**Metabolites identified in stems of kava (Piper methysticum) cultivar Honokane**

Stems of the kava cultivar Honokane (Piper methysticum) were extracted and run on liquid chromatography with tandem mass spectrometry, within a comparison of leaf and stem chemistry across five Piper species. Kava is valued for its kavalactones, styryl-pyrones that are concentrated in the underground parts but also occur in aerial organs. Names come from matching fragment spectra to libraries, which captures only part of the stem's metabolites.

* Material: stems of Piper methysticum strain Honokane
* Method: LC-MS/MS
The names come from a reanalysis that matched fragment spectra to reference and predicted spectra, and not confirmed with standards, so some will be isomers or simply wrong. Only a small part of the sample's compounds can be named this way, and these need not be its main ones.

* 3-Hydroxy-4-methoxy-2-(2-phenylethyl)-2,3-dihydropyran-6-one
* 7,8-Dihydromethysticin
* Allantoic acid
* Arginine
* Aspartic acid
* Coclaurine
* Desmethoxyyangonin
* Dihydrokavain
* GABA
* Glutamic acid
* Glutamine
* Hispidin 4-methyl ether
* Isoschaftoside
* Kawain
* Pantothenic acid
* Phosphocholine
* S-Methylmethionine
* Tyrosine
* Yangonin

Five of the six major kavalactones matched: kawain, dihydrokavain, yangonin, desmethoxyyangonin and 7,8-dihydromethysticin. Coclaurine, a benzylisoquinoline alkaloid, also matched; such alkaloids have been reported elsewhere in Piper, but this identification rests on a library match from a single run. The other matches include the styryl-pyrone hispidin 4-methyl ether, the flavone C-glycoside isoschaftoside, amino acids and small nitrogen compounds.